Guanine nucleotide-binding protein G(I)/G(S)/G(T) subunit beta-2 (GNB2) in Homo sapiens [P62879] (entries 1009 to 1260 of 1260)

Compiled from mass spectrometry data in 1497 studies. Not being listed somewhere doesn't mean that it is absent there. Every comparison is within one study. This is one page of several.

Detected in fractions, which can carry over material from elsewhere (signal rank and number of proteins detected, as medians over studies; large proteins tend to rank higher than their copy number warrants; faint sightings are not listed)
* PLB-985 cells, extracellular vesicles (Homo sapiens with Aspergillus fumigatus)	#410 of 1500 (1 study)
* breast fibroblasts, extracellular vesicles	#460 of 1900 (1 study)
* HEK293 cells, nucleoplasm	#650 of 3700 (2 studies, 410 to 890)
* substantia nigra, neuromelanin granules	#450 of 1800 (1 study)
* lung, soluble fraction	#510 of 2300 (1 study)
* LNCaP cells, extracellular vesicles	#680 of 3800 (1 study)
* MM.1S cells, cell surface	#600 of 2900 (1 study)
* PNT2 cells, membranes	#620 of 3000 (1 study)
* AMO-1 cells, cell surface	#660 of 3400 (1 study)
* iPSC-derived astrocytes, culture medium	#640 of 3100 (1 study)
* foreskin fibroblasts, nucleus	#770 of 4500 (1 study)
* PANC-1 cells, extracellular vesicles	#580 of 2500 (1 study)
* RS4;11 cells, cell surface	#570 of 2400 (1 study)
* appendix, lysosome-enriched fraction	#550 of 2100 (1 study)
* apoptotic bodies, extracellular vesicles	#560 of 2200 (1 study)
* MDA-MB-231 cells, cytosol	#780 of 4200 (1 study)
* kidney organoids, extracellular matrix	#730 of 3500 (1 study)
* HEK293 cells, Sarkosyl-soluble fraction	#720 of 3300 (1 study)
* HAP1 cells, mitochondria	#700 of 2700 (1 study)
* HEK293 cells, exported nanoparticle-condensate complexes	#680 of 2500 (1 study)
* fetal cortex cerebroids, insoluble extracellular matrix fraction	#680 of 2500 (1 study)
* SW480 cells, culture medium	#980 of 5100 (1 study)
* HCT116 cells, cytoplasm	#730 of 2700 (1 study)
* HEK293F cells, cytoplasm	#1100 of 5700 (1 study)
* Expi293F cells, extracellular vesicles	#780 of 2900 (1 study)
* liver, low-speed pellet	#880 of 3600 (1 study)
* HEK293 cells, chromatin	#990 of 4500 (1 study)
* iPSC-derived cortical neurons, insoluble fraction	#850 of 3200 (1 study)
* fibroblasts, organelles	#1300 of 6700 (1 study)
* fibroblasts, organelles (Homo sapiens with Murine respirovirus)	#1300 of 6700 (1 study)
* metastatic melanoma tissue, extracellular vesicles	#1300 of 6000 (1 study)
* hippocampus, RIPA buffer extract	#1100 of 4200 (1 study)
* liver, microsomes	#1100 of 3800 (1 study)
* retina, lysis buffer extract	#1200 of 4400 (1 study)
* RPE1 cells, chromatin	#1300 of 4600 (1 study)
* cerebral cortex, synaptoneurosomes	#1500 of 5400 (1 study)

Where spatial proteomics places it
* plasma membrane	U2OS cells, MRC-5 cells, fibroblasts, HFFF2 cells, HCC827 cells, NCI-H322 cells, U251 cells, liver, HEK293 cells, SGBS adipocytes, SGBS preadipocytes, THP-1 cells, iNeurons, A549 cells

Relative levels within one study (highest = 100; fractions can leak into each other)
* MDA-MB-468 cells 100, MDA-MB-231 cells 88, BT-549 cells 75, HCC1599 cells 73, down to HCC1937 cells 51
* cortical neurons 100, neural progenitor cells 66, induced pluripotent stem cells 30
* A-498 cells 100, ACHN cells 57, ECRF24 cells 41, Caki-2 cells 37, down to Caki-1 cells 31
* REH cells cell surface 100, SUP-B15 cells cell surface 72, RS4;11 cells cell surface 62, SEM cells cell surface 59, down to BEL-1 cells cell surface 27
* NB4 cells 100, OCI-AML3 cells 82, RS4;11 cells 78, SKM-1 cells 74, down to KG-1a cells 20
* RPMI-7951 cells 100, SH-4 cells 94, SK-MEL-3 cells 82, A375 cells 80, down to SK-MEL-1 cells 18
* TALL-104 cells 100, COG-LL-394h cells 86, COG-LL-355h cells 85, MHH-CALL-4 cells 66, down to TANOUE cells 41
* MCF7 cells extracellular vesicles 100, MDA-MB-453 cells extracellular vesicles 54, ZR-75 cells extracellular vesicles 49, MDA-MB-231 cells extracellular vesicles 29
* SU.86.86 cells 100, COR-L24 cells 91, KYSE-270 cells 60, TT cells 49
* AsPC-1 cells 100, Hs 766T cells 69, PL45 cells 37, MIA PaCa-2 cells 30
* foreskin fibroblasts 100, embryonic stem cells 40, 2102Ep cells 37
* spinal cord 100, subplate 73, cerebellar cortex 48, cerebral cortex 43, down to lateral ganglionic eminence 30
* Caco-2 cells membranes 100, SK-BR-3 cells membranes 74, PNT2 cells membranes 29
* HFE cells 100, NUGC cells 62, MKN cells 49
* fractions of trophectoderm stem cells: extracellular vesicles 100, nanovesicles 11, whole 10
* RPE1 cells 100, U2OS cells 96, HCT116 cells 78, HEK293T cells 51
* SNU-387 cells 100, HLF cells 49, SNU-182 cells 49, HLE cells 47, down to HuH-6 cells 29
* MCF7 cells 100, NCI-H2030 cells 62, NCI-H1975 cells 60, A431 cells 59, down to K562 cells 28
* HPAC cells 100, SW1990 cells 81, AsPC-1 cells 70, MIA PaCa-2 cells 68, down to Panc 10.05 cells 43
* SNU-387 cells 100, SNU-182 cells 49, HLF cells 49, HLE cells 47, down to Huh-6 cells 29
* NCI-H1975 cells culture medium 100, NCI-H23 cells culture medium 33, NCI-H1437 cells culture medium 25
* GIN31 cells 100, GIN8 cells 26, astrocytes 26, GIN28 cells 20
* GIN31 cells membranes 100, GIN28 cells membranes 47, astrocytes membranes 41, GIN8 cells membranes 33
* CaOV3 cells 100, SK-OV-3 cells 94, JHOC-5 cells 84, OVSAHO cells 79, down to A2780 cells 36
* gastric tumor stroma 100, gastric tumor tissue immune cells 77, gastric tumor tissue 48
* fractions of DiFi cells: extracellular vesicles 100, heavy extracellular vesicles 24
* NOMO-1 cells 100, MOLM-16 cells 58, K562 cells 29

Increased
* human 1BR3-hTERT immortalized fibroblasts; 6 Gy irradiation (48 h) vs untreated, in PBRM1 knockout cells: 1.7x (n=2)
* human A549 lung carcinoma cells (lysate); actinomycin D + nutlin-3a vs untreated: 2.1x (n=3)
* human A673 Ewing sarcoma cells with doxycycline-inducible EWSR1-FLI1 shRNA; doxycycline-induced EWSR1-FLI1 knockdown vs untreated: 1.7x (n=3)
* human Calu-3 lung adenocarcinoma cells; ancestral SARS-CoV-2 (3 days) vs not infected: 2.3x (n=3)
* human Calu-3 lung adenocarcinoma cells; alpha variant SARS-CoV-2 (3 days) vs not infected: 1.6x (n=3)
* human Calu-3 lung adenocarcinoma cells; ancestral SARS-CoV-2 (7 days) vs not infected: 1.4x (n=3)
* chronically stimulated human primary CD8+ T cells expanded in culture; TWS119 (7 µmol/L) vs DMSO: 1.7x (n=3)
* human cerebral organoids derived from stem cells; day 43 vs day 0 of differentiation: 1.4x (n=4)
* human cerebral organoids derived from stem cells; day 70 vs day 0 of differentiation: 1.4x (n=4)
* human cerebral organoids derived from stem cells; day 120 vs day 0 of differentiation: 1.4x (n=4)
* 10-week cortical organoids differentiated from human induced pluripotent stem cells vs human induced pluripotent stem cells (UCLiOO017-A-1 line); cortical organoids (IDMA medium) vs undifferentiated iPSCs: 22x (n=3)
* 10-week cortical organoids differentiated from human induced pluripotent stem cells vs human induced pluripotent stem cells (UCLiOO017-A-1 line); cortical organoids (BrainPhys medium) vs undifferentiated iPSCs: 15x (n=3)
* human neural stem cells differentiated in culture for 14 days vs human neural stem cells in culture; 14 days of differentiation (PBS) vs undifferentiated: 3.3x (n=3)
* human neocortex-derived neuroepithelial stem cell cultures; 60 days of differentiation vs undifferentiated stem cells: 2x (n=3)
* human neocortex-derived neuroepithelial stem cell cultures; 90 days of differentiation vs undifferentiated stem cells: 1.5x (n=3)
* human neocortex-derived neuroepithelial stem cell cultures; 120 days of differentiation vs undifferentiated stem cells: 2.3x (n=2)
* embryoid bodies differentiated from human HS980 embryonic stem cells vs human HS980 embryonic stem cells; embryoid body differentiation vs undifferentiated stem cells: 1.4x (n=3)
* human HCC827 lung adenocarcinoma cells; gefitinib-resistant HCC827/GR vs parental HCC827: 2x (n=3)
* human HEK293T cells; MG132 vs DMSO in complete medium: 1.6x (n=4)
* human HEK293T cells; MG132 vs DMSO in cysteine-free medium: 2.4x (n=4)
* human HEK293T cells; MLN4924 vs DMSO in cysteine-free medium: 1.9x (n=4)
* human hematopoietic stem cells cultured ex vivo; day 11 vs day 7 of culture: 1.5x (n=4)
* differentiated human HepaRG hepatocyte-like cells; high-dose deoxynivalenol vs DMSO vehicle: 1.6x (n=4)
* human induced pluripotent stem cells undergoing hepatogenic differentiation; day 12 of hepatogenic differentiation vs day 0 undifferentiated: 1.6x (n=4)
* human HL-60 clone 15 cells; sodium butyrate (0.5 mM, 5 days) vs undifferentiated: 2x (n=4)
* human HL-60 clone 15 cells; sodium butyrate plus IL-5 (5 days) vs undifferentiated: 1.9x (n=4)
* human imBMEP-A immortalized bone marrow erythroid progenitor cells; day 7 vs day 0 of differentiation: 1.9x (n=8)
* proliferative early-passage human IMR90 lung fibroblasts; serum starvation (0.01% FBS, 1 day) vs complete medium: 1.8x (n=3)
* human hiPSC-derived Ngn2-induced neurons vs human hiPSCs; Ngn2-induced neurons (18 days) vs hiPSCs: 3.3x (n=2)
* H9 human embryonic stem cells differentiating into induced neurons by NGN2 induction; day 1 vs day 0 of neuronal differentiation: 1.3x (n=2)
* H9 human embryonic stem cells differentiating into induced neurons by NGN2 induction; day 2 vs day 0 of neuronal differentiation: 1.5x (n=2)
* H9 human embryonic stem cells differentiating into induced neurons by NGN2 induction; day 4 vs day 0 of neuronal differentiation: 1.8x (n=2)
* H9 human embryonic stem cells differentiating into induced neurons by NGN2 induction; day 6 vs day 0 of neuronal differentiation: 1.9x (n=2); this study has 6 more such comparisons
* human iPSC-derived NGN2-induced glial-free excitatory neurons (igNeurons) differentiated from iPSCs; 9 days of differentiation vs undifferentiated iPSCs: 3.6x (n=3)
* human iPSC-derived NGN2-induced glial-free excitatory neurons (igNeurons) differentiated from iPSCs; day 15 vs day 9 of differentiation: 1.7x (n=3)
* human iPSC-derived NGN2-induced glial-free excitatory neurons (igNeurons) differentiated from iPSCs; day 40 neurons vs undifferentiated iPSCs: 9.4x (n=3)
* human iPSC-derived cells carrying doxycycline-inducible NGN2, cultured feeder-free; day 7 of neuronal induction vs undifferentiated iPSCs: 2.2x (n=3)
* human iPSC-derived cells carrying doxycycline-inducible NGN2, cultured feeder-free; day 14 of neuronal induction vs undifferentiated iPSCs: 3x (n=3)
* human iPSC-derived cardiomyocytes; day 60 vs day 5 of maturation, wild type: 3.4x (n=3)
* human iPSC-derived cardiomyocytes; day 60 vs day 5 of maturation, cTnC D65A mutant: 2.6x (n=3)
* human KOLF2.1J iPSCs differentiated into neurons in culture; day 3 of neuronal differentiation vs undifferentiated iPSCs: 1.9x (n=5)
* human KOLF2.1J iPSCs differentiated into neurons in culture; day 7 of neuronal differentiation vs undifferentiated iPSCs: 3.3x (n=5)
* human KOLF2.1J iPSCs differentiated into neurons in culture; day 10 of neuronal differentiation vs undifferentiated iPSCs: 2.9x (n=5)
* human KOLF2.1J iPSCs differentiated into neurons in culture; day 14 of neuronal differentiation vs undifferentiated iPSCs: 3.2x (n=5); this study has 2 more such comparisons
* human NGN3-inducible iPSC-derived neurons (NGN3m line) differentiated in culture; day 5 vs day 0 of doxycycline-induced NGN3 differentiation: 3x (n=3)
* human NGN3-inducible iPSC-derived neurons (NGN3m line) differentiated in culture; day 5 vs day 3 of doxycycline-induced NGN3 differentiation: 2.1x (n=3)
* human Ff-I01 iPSCs differentiated into hepatocyte-like cells in 2D culture; day 7 of differentiation vs day 0 iPSCs: 2.3x (n=3)
* human Ff-I01 iPSCs differentiated into hepatocyte-like cells in 2D culture; day 9 of differentiation vs day 0 iPSCs: 2.2x (n=3)
* human Ff-I01 iPSCs differentiated into hepatocyte-like cells in 2D culture; day 11 of differentiation vs day 0 iPSCs: 2.1x (n=3)
* human Ff-I01 iPSCs differentiated into hepatocyte-like cells in 2D culture; day 13 of differentiation vs day 0 iPSCs: 2.4x (n=3); this study has 2 more such comparisons
* lysosomes isolated by Lyso-IP from human K562 CRISPRi cells (total lysosomal extract); MYLIP knockdown vs non-targeting control: 1.5x (n=3)
* immortalized human KM155C25 skeletal muscle satellite cells; differentiation day 2 (48 h) vs proliferating myoblasts (day -1): 1.3x (n=3)
* immortalized human KM155C25 skeletal muscle satellite cells; differentiation day 3 (72 h) vs proliferating myoblasts (day -1): 1.4x (n=3)
* immortalized human KM155C25 skeletal muscle satellite cells; differentiation day 4 (96 h) vs proliferating myoblasts (day -1): 1.4x (n=3)
* RIPA-soluble protein fraction of human liver tissue; severe alcohol-related hepatitis vs healthy liver: 1.7x (n=11)
* RIPA-insoluble protein fraction of human liver tissue; severe alcohol-related hepatitis vs healthy liver: 1.9x (n=11)
* RIPA-insoluble protein fraction of human liver tissue; severe alcohol-related hepatitis vs alcohol-related cirrhosis: 1.8x (n=11)
* human LUHMES cells differentiated towards neurons in culture; day 15 of differentiation vs day 0, wild type: 4.3x (n=3)
* human MDA-MB-231 breast cancer cells; palbociclib (7 days) vs DMSO, in serum-containing medium: 1.9x (n=2)
* human MDA-MB-231 breast cancer cells; palbociclib (7 days) vs DMSO, serum-free medium for the last 24 h: 1.6x (n=3)
* serum-free culture medium of human MDA-MB-231 breast cancer cells; palbociclib (7 days) vs DMSO: 1.5x (n=3)
* human MDA-MB-231 triple-negative breast cancer cells; radioresistant vs parental (radiosensitive): 2.2x (n=3)
* WHO grade I meningioma tumour tissue from patients; formalin-fixed paraffin-embedded vs fresh frozen preservation: 1.6x (n=8)
* neural progenitor cells differentiated from human induced pluripotent stem cells vs human induced pluripotent stem cells; neural progenitor cells vs pluripotent stem cells: 2.1x (n=6)
* iPSC-derived neural stem cells from human donors; 3D neurosphere culture vs 2D monolayer culture: 1.3x (n=5)
* 3D neural stem cell spheroids derived from human SBAD2 iPSCs by neural induction vs human SBAD2 induced pluripotent stem cells; day 21 neural stem cells vs day 0 iPSCs: 2.3x (n=5)
* formalin-fixed paraffin-embedded pancreas tissue from people; acinar cell carcinoma vs normal: 1.7x (n=9)
* human PaTu-8988T pancreatic cancer cells; 5 uM brequinar (24 h) vs DMSO: 1.4x (n=3)
* erythrocyte membrane vesicles extruded from ghosts of human donor erythrocytes; blood frozen at -80 °C for 21 days vs fresh, extruded vesicles: 3.9x (n=3)
* human ReNcell neural stem cells differentiated into neurons; day 3 vs day 0 of neuronal induction, 2D culture: 1.8x (n=2)
* human ReNcell neural stem cells differentiated into neurons; day 8 vs day 0 of neuronal induction, 2D culture: 2.6x (n=2)
* human ReNcell neural stem cells differentiated into neurons; day 18 vs day 0 of neuronal induction, 2D culture: 2.3x (n=2)
* human ReNcell neural stem cells differentiated into neurons; day 3 vs day 0 of neuronal induction, 3D culture: 1.4x (n=2); this study has 2 more such comparisons
* human SH-SY5Y neuroblastoma cells; retinoic acid in 10% FBS for 6 days vs undifferentiated: 1.9x (n=3)
* human SH-SY5Y neuroblastoma cells; retinoic acid then retinoic acid plus TPA in 10% FBS for 6 days vs undifferentiated: 1.9x (n=3)
* human SH-SY5Y neuroblastoma cells; retinoic acid in 3% FBS for 6 days vs undifferentiated: 1.6x (n=3)
* human SH-SY5Y neuroblastoma cells; retinoic acid then retinoic acid plus TPA in 3% FBS for 6 days vs undifferentiated: 1.9x (n=3)
* PMA-differentiated human THP-1 macrophages; MVA infection (12 h) vs mock-infected (12 h): 1.6x (n=2)
* PMA-differentiated human THP-1 macrophages; MVA infection with cytosine arabinoside (12 h) vs mock-infected (12 h): 1.6x (n=2)
* human U937 promonocytic cells; DON vs untreated: 1.3x (n=3)
* human U937 promonocytic cells; DON plus prostratin vs untreated: 1.4x (n=3)
* human VCaP prostate cancer cells after 2 days in hormone-deprived medium; 1 nM R1881 for 14 h vs DMSO: 1.6x (n=3)
* human VCaP prostate cancer cells after 2 days in hormone-deprived medium; 1 nM R1881 for 28 h vs DMSO: 2x (n=3)
* tissue-engineered human veins; reconditioning with whole blood vs decellularized: 1.6x (n=15)

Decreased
* migrasomes purified from human 786-O renal carcinoma cells; ITM2B knockdown vs control: 1.5x (n=3)
* primary human brain astrocytes cultured from healthy cortical tissue; HIV-1 and SARS-CoV-2 co-infection vs mock: 1.3x (n=3)
* primary B cells isolated from human peripheral blood and cultured; EBV infection (2 days) vs uninfected: 1.5x (n=3)
* primary B cells isolated from human peripheral blood and cultured; EBV infection (4 days) vs uninfected: 1.7x (n=3)
* primary B cells isolated from human peripheral blood and cultured; EBV infection (7 days) vs uninfected: 2x (n=3)
* primary B cells isolated from human peripheral blood and cultured; EBV infection (14 days) vs uninfected: 1.6x (n=3)
* human bone marrow reticulocytes vs human circulating reticulocytes isolated from peripheral blood; bone marrow (immature) reticulocytes vs circulating reticulocytes: 2x (n=4)
* conditioned basal media from primary human coronary artery smooth muscle cells; wild-type anastellin (30 µM, 24 h) vs untreated: 3.4x (n=3)
* conditioned basal media from primary human coronary artery smooth muscle cells; L37AY40A mutant anastellin (30 µM, 24 h) vs untreated: 2x (n=3)
* frontal cortex tissue homogenates from human donors; Alzheimer's disease (Braak 4-6) vs non-demented controls (Braak 0-3): 1.6x (n=30)
* frontal cortex tissue homogenates from human donors; cerebral amyloid angiopathy vs non-demented controls (Braak 0-3): 1.9x (n=5)
* human Huh7 hepatoma cells; MERS-CoV infection (24 h) vs mock: 1.4x (n=3)
* human Huh7 hepatoma cells; 10 mM FAC with copper vs untreated: 1.6x (n=4)
* human induced pluripotent stem cells 201B7 vs human dermal fibroblasts HDF1388 in culture; iPSC 201B7 vs parental dermal fibroblasts: 3.1x (n=3)
* small extracellular vesicles from the supernatant of human iPSC-derived astrocytes; JC polyomavirus infection (day 14) vs mock infection: 1.8x (n=4)
* small extracellular vesicles from the supernatant of human iPSC-derived astrocytes; JC polyomavirus infection (day 28) vs mock infection: 2.6x (n=4)
* lysosomes isolated by Lyso-IP from human K562 CRISPRi cells (total lysosomal extract); ATP6V1E1 knockdown vs non-targeting control: 1.3x (n=3)
* human UM-Chor1 chordoma cells expressing Cas9; TBXT-inhibiting DARPin D4 vs control DARPin E3_5, both with non-targeting sgRNA: 1.6x (n=3)
* urine of people in living kidney transplantation; recipients 4 weeks after transplantation vs donors before transplantation: 2x (n=23)

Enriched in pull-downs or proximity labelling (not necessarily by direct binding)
* extracellular vesicles from primary human adipose-derived stem/stromal cells cultured in serum-free medium vs conditioned medium of primary human adipose-derived stem/stromal cells cultured in serum-free medium; extracellular vesicles vs conditioned medium: quantified only in ASC vesicles (n=3)
* anti-HA immunoprecipitates from human ARPE19 cells with doxycycline-inducible CLN3-HA; CLN3-HA pull-down in complete medium vs control pull-down: 5.7x (n=3)
* anti-HA immunoprecipitates from human ARPE19 cells with doxycycline-inducible CLN3-HA; CLN3-HA pull-down under starvation vs control pull-down: 4.9x (n=3)
* surface-biotinylated proteins from immortalized human astrocyte cell line; biotin-labelled surface pull-down vs no-biotin control: quantified only in Astro biotin (n=3)
* antibody pull-downs from live cultured human cells; 2E7 antibody pull-down vs control IgG pull-down, both with in situ crosslinking: quantified only in 2E7 crosslinked (n=2)
* extracellular vesicles from primary human dermal fibroblasts cultured in serum-free medium vs conditioned medium of primary human dermal fibroblasts cultured in serum-free medium; extracellular vesicles vs conditioned medium: quantified only in DF vesicles (n=3)
* anti-EZH1 pull-downs from human fibroblasts vs anti-IgG pull-downs from human fibroblasts; EZH1 pull-down vs IgG control, quiescent cells: 2.3x (n=3)
* streptavidin pull-downs of BioID-labelled proteins from human Flp-In T-REx 293 cells; PIH1D1 BioID vs EGFP BioID, starvation: 2.1x (n=3)
* streptavidin pull-downs of BioID-labelled proteins from human Flp-In T-REx 293 cells; RPAP3 BioID vs EGFP BioID, starvation: 2.2x (n=3)
* streptavidin pull-downs of BioID-labelled proteins from human Flp-In T-REx 293 cells; UXT BioID vs EGFP BioID, starvation: 2.5x (n=3)
* biotinylated DNA pull-downs from nuclear extracts of human glioblastoma stem cells; IQGAP3 promoter region 1 DNA pull-down vs control pull-down: 5.3x (n=2)
* anti-FLAG pull-downs from human HaCaT keratinocytes expressing FLAG-tagged dengue virus envelope protein; wild-type envelope pull-down vs control pull-down: 4.6x (n=3)
* Sec61b pull-downs from human HEK293 cells; wild-type Sec61b pull-down vs control pull-down: quantified only in Sec61b WT (n=2)
* StrepTactin pull-downs from doxycycline-induced human HEK 293 cells overexpressing a Strep-HA-tagged bait; SLC4A2 pull-down vs GFP alone: quantified only in SLC4A2 (n=2)
* GFP-Trap pull-downs from human HEK293 cells overexpressing EGFP-tagged constructs; EGFP-MAST1 truncation mast27 pull-down vs EGFP alone: 11x (n=3)
* GFP-Trap pull-downs from human HEK293 cells overexpressing EGFP-tagged constructs; EGFP-MAST1 truncation mast116 pull-down vs EGFP alone: 10x (n=3)
* anti-FLAG pull-downs from human HEK293T cells treated with MG132; FLAG-PPM1D-C pull-down vs mock control pull-down: 6.3x (n=3)
* immunoprecipitates from human HEK293T cells; GFP-SPP anti-GFP pull-down vs GFP alone anti-GFP pull-down: quantified only in anti-GFP, GFP-SPP (n=3)
* anti-FLAG pull-downs from human HEK293T cells; FLAG-USP19 pull-down vs FLAG-MXRA8 pull-down: 3.2x (n=4)
* Strep-Tactin pull-downs from human HEK293T cells; AKAP2 pull-down vs empty vector pull-down: 4.4x (n=3)
* anti-GFP pull-downs from human HEK293T cells transfected with GFP constructs; BBS6-GFP pull-down vs GFP alone: 5x (n=4)
* streptavidin pull-downs of biotinylated proteins from human HEK293 T-REx cells expressing miniTurboID-V5; PRICKLE2 miniTurboID vs miniTurboID alone: 3x (n=5)
* streptavidin pull-downs of biotinylated proteins from human HEK293 T-REx cells expressing miniTurboID-V5; PRICKLE3 miniTurboID vs miniTurboID alone: 4.4x (n=5)
* WEL028 probe streptavidin pull-downs from human HL-60 cells differentiated towards macrophages with PMA (16 nM, 48 h); WEL028 (1 µM, 48 h) probe pull-down vs DMSO vehicle, FES S700C knock-in: quantified only in S700C WEL028 (n=3)
* anti-AAK1 immunoprecipitates from human hTERT RPE1 cells; anti-AAK1 IP from wild-type vs AAK1 knockout cells: 6.1x (n=4)
* streptavidin pull-downs with biotinylated monobodies from human K562 cell lysate; AS25 monobody pull-down vs HA4 Y87A control monobody pull-down: quantified only in AS25 (n=3)
* anti-galectin-9 immunoprecipitates from human monocyte-derived dendritic cells vs anti-IgG isotype control immunoprecipitates from human monocyte-derived dendritic cells; galectin-9 IP vs isotype IgG IP: 3.6x (n=3)
* streptavidin pull-downs of biotinylated proteins from human MRC-5/hTERT lung fibroblasts expressing TurboID fusions; IFNAR1-TurboID vs Lyn11-GFP-TurboID, both with IFN-α2 for 20 min: quantified only in IFNAR1 20 min (n=3)
* streptavidin pull-downs of biotinylated proteins from human MRC-5/hTERT lung fibroblasts expressing TurboID fusions; IFNAR1-TurboID vs Lyn11-GFP-TurboID, both with IFN-α2 for 60 min: quantified only in IFNAR1 60 min (n=3)
* anti-IgG, anti-CXXC1 and anti-SETD1 immunoprecipitations from human multiple myeloma cells; CXXC1 pull-down vs IgG control: 3.3x (n=4)
* surface-biotinylated proteins from human NCH82 glioblastoma cells; biotin-labelled surface pull-down vs no-biotin control: quantified only in NCH82 biotin (n=3)
* anti-V5 pull-downs from human OVCAR5 ovarian cancer cells; V5-CT45 pull-down vs V5 alone: 3.3x (n=3)
* streptavidin pull-downs from patient-derived glioblastoma culture U3047MG; endocytosed biotinylated capture vs control capture, hypoxia: 4.2x (n=3)
* streptavidin-type (NeutrAvidin) enrichment of probe-labelled proteins from human SJSA-1 cells; OB-b3 probe vs parent compound OB-b alone: quantified only in probe (n=4)
* NeutrAvidin pull-downs from polarized human T84 cell monolayers on transwell inserts; basolateral biotinylated pull-down vs non-biotinylated background: 2.7x (n=4)
* streptavidin pull-downs from human U87MG glioma cells; endocytosed biotinylated capture vs control capture, normoxia: 2.4x (n=3)
* streptavidin pull-downs from human U87MG glioma cells; endocytosed biotinylated capture vs control capture, hypoxia: 2.8x (n=3)

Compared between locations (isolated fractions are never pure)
* Homo sapiens; embryonal carcinoma cells vs foreskin fibroblasts: 2.5x lower (n=3)
* Homo sapiens extracellular vesicles; adipocyte-fraction EVs vs stromal vascular fraction EVs: 5x higher (n=11)
* Homo sapiens ascites; EV-rich SEC fraction vs bulk protein SEC fraction: 39x higher (n=12)
* archival FFPE triple-negative breast cancer tissue, laser-microdissected cellular neighborhoods; immune-enriched vs tumor-enriched cellular neighborhood: 1.6x higher (n=4)
* Homo sapiens cardiac progenitor cells extracellular vesicles; P1 subpopulation vs unfractionated bulk sEVs: 2.7x higher (n=4)
* small extracellular vesicles from human cardiac progenitor cell cultures, SEC-separated; P1 vs P2 subpopulation: 3.4x higher (n=4)
* Homo sapiens CD4+ T cells; membrane/organelle fraction vs cytosol, resting cells: 4.3x higher (n=3)
* cortical brain tissue of healthy adult humans; isolated cerebral vessels vs bulk cortical tissue: 2.3x lower (n=4)
* FACS-sorted cells from human cerebral organoids carrying a DCX-YFP reporter; DCX-YFP positive vs negative cells, time point 2: 3.7x higher (n=3)
* Homo sapiens cultured cells; nucleus vs cytoplasm in mock-infected cells: 17x higher (n=4)
* conditioned medium of human DiFi colorectal cancer cells; exomeres vs extracellular vesicle pellet, 2D culture: quantified only in EV pellet 2D (n=3)
* conditioned medium of human DiFi colorectal cancer cells; supermeres vs extracellular vesicle pellet, 2D culture: quantified only in EV pellet 2D (n=3)
* conditioned medium of human DiFi colorectal cancer cells; exomeres vs extracellular vesicle pellet, 3D culture: quantified only in EV pellet 3D (n=3)
* conditioned medium of human DiFi colorectal cancer cells; supermeres vs extracellular vesicle pellet, 3D culture: quantified only in EV pellet 3D (n=3)
* conditioned medium of human DiFi colorectal cancer cells grown in a 3D hollow-fiber bioreactor; non-vesicular fraction vs small EVs: quantified only in Small EVs (n=4)
* Homo sapiens; embryonic stem cells vs foreskin fibroblasts: 2.4x lower (n=3)
* laser-capture microdissected formalin-fixed lung tissue from humans; epithelium overlying fibroblastic foci vs IPF alveoli: 2.2x lower (n=11)
* Homo sapiens; fibroblasts vs embryonic stem cells: 2x higher (n=3)
* Homo sapiens; fibroblasts vs iPSCs: 1.6x higher (n=3)
* Homo sapiens; foreskin fibroblasts vs HS980 embryonic stem cells: 1.5x higher (n=3)
* Homo sapiens foreskin fibroblasts; nuclear vs cytoplasmic fraction, mock-infected: 19x higher (n=3)
* Homo sapiens; tumor cell regions vs cancer-associated fibroblast regions: 2.1x lower (n=3)
* Homo sapiens HBMEC/ciB cells; plasma membrane vs crude membrane in HBMEC/ciB cells: 1.7x higher (n=3)
* Homo sapiens hCMEC/D3 cells; plasma membrane vs crude membrane in hCMEC/D3 cells: 1.8x higher (n=3)
* Homo sapiens HEK293F cells; nuclear fraction vs cytoplasmic fraction: 2.5x higher (n=4)
* Homo sapiens; HT-29 cells vs iPSCs: 1.5x higher (n=3)
* Homo sapiens; HUVECs vs iPSCs: 2.1x higher (n=3)
* extracellular vesicles from conditioned medium of human Jurkat cells; 30,000 g pellet vs 10,000 g pellet: 1.9x higher (n=3)
* extracellular vesicles from conditioned medium of human Jurkat cells; 100,000 g pellet vs 10,000 g pellet: 2.6x higher (n=3)
* Homo sapiens; KURAMOCHI vs NIHOVCAR3 cells: 1.8x higher (n=6)
* Homo sapiens; MCF-7 vs HEK293 cells: 2.2x higher (n=3)
* Homo sapiens extracellular vesicles; MDA-MB-231 exosomes vs MCF7 exosomes: 3.3x lower (n=4)
* Homo sapiens extracellular vesicles; MDA-MB-453 exosomes vs MCF7 exosomes: 1.8x lower (n=4)
* serum-free conditioned medium of human MRC5 lung fibroblasts; extracellular vesicle fraction vs soluble factor fraction: 3.1x higher (n=5)
* Homo sapiens; ductal organoids vs exocrine tissue: 3.2x higher (n=2)
* Homo sapiens; PC3 vs 22RV1 cells, both vehicle controls in full medium: 2.1x higher (n=2)
* formalin-fixed paraffin-embedded mid-gestation human fetal brain tissue (14-16 gestational weeks); spinal cord vs cerebral cortex: 1.9x higher (n=6)
* Homo sapiens; subacromial bursa vs supraspinatus tendon: 1.6x higher (n=7)
* human SW480 colorectal cancer cells; small extracellular vesicles vs cell lysate: 13x higher (n=3)
* human SW480 colorectal cancer cells; large extracellular vesicles vs cell lysate: 14x higher (n=3)
* human SW480 colorectal cancer cells; small membrane-bound remnants vs cell lysate: 5.9x higher (n=3)
* human SW620 colorectal cancer cells; small extracellular vesicles vs cell lysate: 18x higher (n=3)
* human SW620 colorectal cancer cells; large extracellular vesicles vs cell lysate: 20x higher (n=3)
* human SW620 colorectal cancer cells; small membrane-bound remnants vs cell lysate: 8.1x higher (n=3)
* Homo sapiens trophectoderm stem cells; extracellular vesicles vs whole cell lysate: 9.7x higher (n=6)

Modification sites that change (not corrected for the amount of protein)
* S2 phosphorylation (P62879): human OVCAR5 ovarian cancer cells; cisplatin for 24 h vs untreated, V5 control cells: quantified only in V5 untreated (n=4)
* S2 phosphorylation (P62879): human OVCAR5 ovarian cancer cells; cisplatin for 24 h vs untreated, V5-CT45 cells: 2.5x lower (n=4)
* T29 phosphorylation (P62879): human cardiac myocytes (HCM) in culture; 10% serum (10 min) vs untreated: 67x lower (n=4)